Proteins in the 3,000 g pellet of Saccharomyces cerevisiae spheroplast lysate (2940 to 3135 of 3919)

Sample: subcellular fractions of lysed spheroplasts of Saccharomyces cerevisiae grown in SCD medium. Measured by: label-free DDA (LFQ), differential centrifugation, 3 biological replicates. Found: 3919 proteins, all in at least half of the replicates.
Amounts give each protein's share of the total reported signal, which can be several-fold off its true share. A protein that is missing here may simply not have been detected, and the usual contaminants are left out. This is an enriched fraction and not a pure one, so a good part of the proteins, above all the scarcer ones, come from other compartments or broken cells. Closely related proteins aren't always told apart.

rank	gene name	protein name	amount (ppm)	annotated in
2940	TFC3	Transcription factor tau 138 kDa subunit	18	nucleus and mitochondrion
2941	ATG17	Autophagy-related protein 17	18	cytoplasm and preautophagosomal structure membrane
2942	MMS1	E3 ubiquitin-protein ligase linker protein MMS1	18	nucleus
2943	MRS6	Rab proteins geranylgeranyltransferase component A	18	
2944	YIP5	Protein YIP5	18	membrane
2945	SEC15	Exocyst complex component SEC15	18	cytoplasm and cell membrane
2946	FRE4	Ferric reductase transmembrane component 4	18	cell membrane
2947	SYC1	Protein SYC1	18	nucleus
2948	MPH1	ATP-dependent DNA helicase MPH1	18	nucleus
2949	AKR2	Probable palmitoyltransferase AKR2	18	membrane
2950	RME1	Zinc finger protein RME1	18	nucleus
2951	CST6	ATF/CREB activator 2	18	nucleus
2952	HRQ1	ATP-dependent helicase HRQ1	18	nucleus
2953	ATG15	Putative lipase ATG15	18	endosome and multivesicular body membrane
2954	CAB2	Phosphopantothenate--cysteine ligase CAB2	18	cytoplasm and nucleus
2955	ZRT2	Zinc-regulated transporter 2	18	membrane
2956	TFC4	Transcription factor tau 131 kDa subunit	18	nucleus
2957	BEM3	GTPase-activating protein BEM3	18	cytoplasm
2958	RPP1	Ribonuclease P/MRP protein subunit RPP1	18	nucleus
2959	FPK1	Flippase kinase 1	18	cytoplasm and cell membrane
2960	HIS6	1-(5-phosphoribosyl)-5-[(5-phosphoribosylamino)methylideneamino] imidazole-4-carboxamide isomerase	18	cytoplasm
2961	STE20	Serine/threonine-protein kinase STE20	18	cytoplasm and nucleus
2962	VPS71	Vacuolar protein sorting-associated protein 71	18	nucleus
2963	DOA1	Protein DOA1	18	nucleus and cytoplasm
2964	NGG1	SAGA complex subunit NGG1	18	nucleus
2965	YIP1	Protein transport protein YIP1	18	endoplasmic reticulum and Golgi
2966	ORC1	Origin recognition complex subunit 1	18	nucleus
2967	CEX1	Cytoplasmic export protein 1	18	cytoplasm
2968	FAL1	ATP-dependent RNA helicase FAL1	18	nucleus and nucleolus
2969	LAM1	Membrane-anchored lipid-binding protein LAM1	18	mitochondrion and endoplasmic reticulum
2970	FEN2	Pantothenate transporter FEN2	18	cell membrane
2971	TAF7	Transcription initiation factor TFIID subunit 7	18	nucleus
2972	MCD1	Sister chromatid cohesion protein 1	18	nucleus and chromosome
2973	BUD9	Bud site selection protein 9	17	cell membrane and bud neck
2974	PPN2	Zinc-dependent endopolyphosphatase	17	vacuole
2975	MED4	Mediator of RNA polymerase II transcription subunit 4	17	nucleus
2976	YPR003C	Putative sulfate transporter YPR003C	17	endoplasmic reticulum
2977	PPS1	Dual specificity protein phosphatase PPS1	17	
2978	IMP2'	Sugar utilization regulatory protein IMP2	17	
2979	UBX4	UBX domain-containing protein 4	17	nucleus and cytoplasm
2980	YLR173W	Putative uncharacterized protein YLR173W	17	membrane
2981	RRG1	Required for respiratory growth protein 1, mitochondrial	17	mitochondrion
2982	PDE2	3',5'-cyclic-nucleotide phosphodiesterase 2	17	
2983	TFC1	Transcription factor tau 95 kDa subunit	17	nucleus
2984	SEC5	Exocyst complex component SEC5	17	
2985	RAI1	Decapping nuclease RAI1	17	nucleus
2986	FAR3	Factor arrest protein 3	17	endoplasmic reticulum
2987	TAT2	Tryptophan permease	17	membrane
2988	DCS1	m7GpppX diphosphatase	17	cytoplasm and perinuclear region
2989	MSN1	Protein MSN1	17	nucleus
2990	NNR1	NAD(P)H-hydrate epimerase	17	cytoplasm and mitochondrion
2991	RCR1	Protein RCR1	17	endoplasmic reticulum
2992	RAD3	General transcription and DNA repair factor IIH helicase subunit XPD/RAD3	17	nucleus
2993	CAF40	Protein CAF40	17	cytoplasm and nucleus
2994	PEX22	Peroxisome assembly protein 22	17	peroxisome
2995	TPS2	Trehalose-phosphatase	17	cytoplasm
2996	LCL3	Probable endonuclease LCL3	17	mitochondrion and membrane
2997	SNX4	Sorting nexin-4	17	cytoplasm and cytosol
2998	MET30	F-box protein MET30	17	cytoplasm and nucleus
2999	SEC3	Exocyst complex component SEC3	17	
3000	DRN1	CWF19-like protein DRN1	17	nucleus and cytoplasm
3001	RTF1	RNA polymerase-associated protein RTF1	17	nucleus and nucleoplasm
3002	RAD26	DNA repair and recombination protein RAD26	17	nucleus
3003	PFS2	Polyadenylation factor subunit 2	17	nucleus
3004	APA2	Diadenosine 5',5'''-P1,P4-tetraphosphate phosphorylase 2	17	cytoplasm and nucleus
3005	SEC9	Protein transport protein SEC9	17	
3006	TFB2	General transcription and DNA repair factor IIH subunit TFB2	17	nucleus
3007	YHC1	U1 small nuclear ribonucleoprotein C	17	nucleus
3008	SLX9	Ribosome biogenesis protein SLX9	17	nucleus and nucleolus
3009	IRC24	Benzil reductase ((S)-benzoin forming) IRC24	17	
3010	SKI7	Superkiller protein 7	17	cytoplasm
3011	SNU66	66 kDa U4/U6.U5 small nuclear ribonucleoprotein component	17	nucleus
3012	YBL086C	Uncharacterized protein YBL086C	17	
3013	CDC4	Cell division control protein 4	17	nucleus
3014	YLR326W	Uncharacterized membrane protein YLR326W	17	membrane
3015	YSH1	Endoribonuclease YSH1	17	nucleus
3016	SRB7	Mediator of RNA polymerase II transcription subunit 21	17	nucleus
3017	NNT1	Protein N-terminal and lysine N-methyltransferase EFM7	17	cytoplasm
3018	PTI1	Protein PTI1	17	nucleus
3019	MDE1	Methylthioribulose-1-phosphate dehydratase	17	cytoplasm
3020	SSF2	Ribosome biogenesis protein SSF2	17	nucleus and nucleolus
3021	PNS1	Protein PNS1	17	cell membrane
3022	STB6	Protein STB6	17	
3023	NUP42	Nucleoporin NUP42	17	nucleus and nuclear pore complex
3024	HAL5	Serine/threonine-protein kinase HAL5	17	
3025	TLG2	t-SNARE affecting a late Golgi compartment protein 2	16	Golgi and endosome membrane
3026	SAP190	SIT4-associating protein SAP190	16	cytoplasm
3027	MXR2	Peptide methionine sulfoxide reductase 2	16	
3028	SAP1	Protein SAP1	16	
3029	DID4	DOA4-independent degradation protein 4	16	cytoplasm and endosome membrane
3030	TFA2	Transcription initiation factor IIE subunit beta	16	nucleus
3031	IRC19	Increased recombination centers protein 19	16	
3032	TFB3	RNA polymerase II transcription factor B subunit 3	16	nucleus
3033	LEU5	Mitochondrial carrier protein LEU5	16	mitochondrion
3034	HRT1	RING-box protein HRT1	16	cytoplasm and nucleus
3035	PUS9	tRNA pseudouridine(32) synthase, mitochondrial	16	mitochondrion
3036	SWC4	SWR1-complex protein 4	16	nucleus
3037	YNR066C	Uncharacterized membrane glycoprotein YNR066C	16	membrane
3038	TFC8	Transcription factor tau 60 kDa subunit	16	nucleus
3039	THP2	THO complex subunit THP2	16	nucleus
3040	TVP23	Golgi apparatus membrane protein TVP23	16	Golgi
3041	SEA4	SEH-associated protein 4	16	cytoplasm and vacuole
3042	HSE1	Class E vacuolar protein-sorting machinery protein HSE1	16	endosome membrane
3043	TRS33	Trafficking protein particle complex subunit 33	16	Golgi and endoplasmic reticulum
3044	TPN1	Vitamin B6 transporter TPN1	16	membrane
3045	TRM10	tRNA (guanine(9)-N1)-methyltransferase	16	cytoplasm and nucleus
3046	KEX2	Kexin	16	Golgi
3047	YOR097C	Uncharacterized protein YOR097C	16	membrane
3048	YLR278C	Uncharacterized transcriptional regulatory protein YLR278C	16	nucleus
3049	TRS120	Trafficking protein particle complex II-specific subunit 120	16	Golgi
3050	YLR287C	Uncharacterized protein YLR287C	16	cytoplasm
3051	BEM1	Bud emergence protein 1	16	cytoplasm and cytoskeleton
3052	YCG1	Condensin complex subunit 3	16	nucleus and cytoplasm
3053	OTU2	OTU domain-containing protein 2	16	
3054	PIN4	RNA-binding protein PIN4	16	cytoplasm
3055	AQR1	Probable transporter AQR1	16	membrane
3056	ESC2	Protein ESC2	16	cytoplasm and nucleus
3057	JLP2	Protein JLP2	16	cytoplasm
3058	PRP42	U1 small nuclear ribonucleoprotein component PRP42	16	nucleus
3059	YHR112C	Uncharacterized trans-sulfuration enzyme YHR112C	16	
3060	NSE3	Non-structural maintenance of chromosome element 3	16	nucleus and cytoplasm
3061	SRB5	Mediator of RNA polymerase II transcription subunit 18	16	nucleus
3062	TPO5	Polyamine transporter TPO5	16	Golgi
3063	VHS2	Protein VHS2	16	cytoplasm
3064	ATX1	Copper chaperone ATX1	16	cytoplasm
3065	PLB1	Lysophospholipase 1	16	cell membrane
3066	TDA5	Uncharacterized oxidoreductase TDA5	16	mitochondrion
3067	QDR3	Quinidine resistance protein 3	16	cell membrane
3068	APS3	AP-3 complex subunit sigma	16	Golgi and cytoplasmic vesicle membrane
3069	ELP4	Elongator complex protein 4	16	cytoplasm and nucleus
3070	DPB2	DNA polymerase epsilon subunit B	16	cytoplasm and nucleus
3071	YMR178W	Uncharacterized protein YMR178W	16	
3072	FSH3	Family of serine hydrolases 3	16	
3073	AGP2	General amino acid permease AGP2	16	membrane
3074	SMB1	Small nuclear ribonucleoprotein-associated protein B	16	nucleus and cytoplasm
3075	DPB3	DNA polymerase epsilon subunit C	16	nucleus
3076	SSL2	General transcription and DNA repair factor IIH helicase/translocase subunit XPB/SSL2	16	nucleus
3077	YOR385W	Uncharacterized protein YOR385W	16	cytoplasm
3078	RRD2	Serine/threonine-protein phosphatase 2A activator 2	16	cytoplasm
3079	CTR86	Ataxin-10 homolog	16	cytoplasm
3080	PRP40	Pre-mRNA-processing protein PRP40	16	nucleus
3081	YBL081W	Uncharacterized protein YBL081W	16	
3082	YHR122W	MIP18 family protein YHR122W	16	
3083	SMC5	Structural maintenance of chromosomes protein 5	16	nucleus and chromosome
3084	YMR087W	Probable ADP-ribose 1''-phosphate phosphatase YML087W	16	
3085	NMA2	Nicotinamide/nicotinic acid mononucleotide adenylyltransferase 2	16	nucleus
3086	BTN2	Protein BTN2	16	cytoplasm and late endosome
3087	SIP1	SNF1 protein kinase subunit beta-1	16	cytoplasm and vacuole
3088	AMF1	Low affinity ammonium transporter	16	cell membrane
3089	GPI14	GPI mannosyltransferase 1	16	endoplasmic reticulum
3090	YGL108C	Uncharacterized protein YGL108C	15	cytoplasm and cytosol
3091	YAF9	Protein AF-9 homolog	15	cytoplasm and nucleus
3092	YNL035C	Uncharacterized WD repeat-containing protein YNL035C	15	
3093	PIN2	[PSI+] induction protein 2	15	membrane
3094	MSB1	Morphogenesis-related protein MSB1	15	
3095	HAP1	Heme-responsive zinc finger transcription factor HAP1	15	nucleus
3096	CRZ1	Transcriptional regulator CRZ1	15	nucleus and cytoplasm
3097	ENT5	Epsin-5	15	cytoplasm and endosome membrane
3098	SMX3	Small nuclear ribonucleoprotein F	15	nucleus and cytoplasm
3099	PDR17	Phosphatidylinositol transfer protein PDR17	15	cytoplasm and microsome
3100	TMN3	Transmembrane 9 superfamily member 3	15	Golgi
3101	YMR155W	Uncharacterized membrane protein YMR155W	15	membrane
3102	YLL032C	KH domain-containing protein YLL032C	15	cytoplasm
3103	DER1	Degradation in the endoplasmic reticulum protein 1	15	endoplasmic reticulum
3104	EXO70	Exocyst complex component EXO70	15	cytoplasmic vesicle and secretory vesicle
3105	ICT1	1-acylglycerol-3-phosphate O-acyltransferase ICT1	15	
3106	YDL177C	IMPACT family member YDL177C	15	
3107	EAT1	Ethanol acetyltransferase 1	15	mitochondrion
3108	IES4	Ino eighty subunit 4	15	nucleus
3109	HPC2	Histone promoter control protein 2	15	nucleus and chromosome
3110	FRQ1	Calcium-binding protein NCS-1	15	bud membrane
3111	MSN5	Protein MSN5	15	
3112	PEX5	Peroxisomal targeting signal receptor	15	cytoplasm and cytosol
3113	YJL206C	Putative transcriptional regulatory protein YJL206C	15	nucleus
3114	YML119W	Uncharacterized protein YML119W	15	
3115	GLO2	Hydroxyacylglutathione hydrolase, cytoplasmic isozyme	15	cytoplasm
3116	COG2	Conserved oligomeric Golgi complex subunit 2	15	Golgi
3117	HAT1	Histone acetyltransferase type B catalytic subunit	15	cytoplasm and nucleus
3118	MED8	Mediator of RNA polymerase II transcription subunit 8	15	nucleus
3119	BIK1	Nuclear fusion protein BIK1	15	cytoplasm and cytoskeleton
3120	RXT3	Transcriptional regulatory protein RXT3	15	nucleus
3121	PRP22	Pre-mRNA-splicing factor ATP-dependent RNA helicase PRP22	15	nucleus
3122	AI2	Putative COX1/OXI3 intron 2 protein	15	mitochondrion
3123	YER134C	Putative magnesium-dependent phosphatase YER134C	15	cytoplasm and nucleus
3124	YNR065C	Uncharacterized membrane glycoprotein YNR065C	15	membrane
3125	BUD23	18S rRNA (guanine(1575)-N(7))-methyltransferase	15	cytoplasm and nucleus
3126	SKI6	Exosome complex component SKI6	15	cytoplasm and nucleus
3127	PRP8	Pre-mRNA-splicing factor 8	15	nucleus
3128	SGF29	SAGA complex subunit SGF29	15	nucleus
3129	YNL011C	Uncharacterized protein YNL011C	15	
3130	VPS20	Vacuolar protein sorting-associated protein 20	15	endosome membrane and vacuole
3131	BRN1	Condensin complex subunit 2	15	nucleus and cytoplasm
3132	DOG2/DOG1	2-deoxyglucose-6-phosphate phosphatase 2	15	
3133	MPS2	Monopolar spindle protein 2	15	nucleus and cytoplasm
3134	SSE2	Heat shock protein homolog SSE2	15	
3135	SPT3	SAGA complex subunit SPT3	15	nucleus and cytoplasm